== BT_3410 UPF0145 protein BT_3410, Bacteroides thetaiotaomicron ==

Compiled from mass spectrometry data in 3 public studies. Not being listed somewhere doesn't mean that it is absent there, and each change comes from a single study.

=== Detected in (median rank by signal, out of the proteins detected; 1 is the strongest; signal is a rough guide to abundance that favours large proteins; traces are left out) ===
• cultured cells | rank 700 of 2000 (3 studies, 650 to 1300)
• cultured cells (Bacteroides thetaiotaomicron with Agathobacter rectalis) | rank 1200 of 2000 (1 study)

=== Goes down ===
• Bacteroides thetaiotaomicron VPI-5482 cultures in minimal medium | egg-white protein vs glucose as sole carbon source | 2.4-fold (n=3)
• whole cells of Bacteroides thetaiotaomicron VPI-5482 | rokA deletion in ppGpp0 background vs ppGpp0 alone | 2.2-fold (n=6)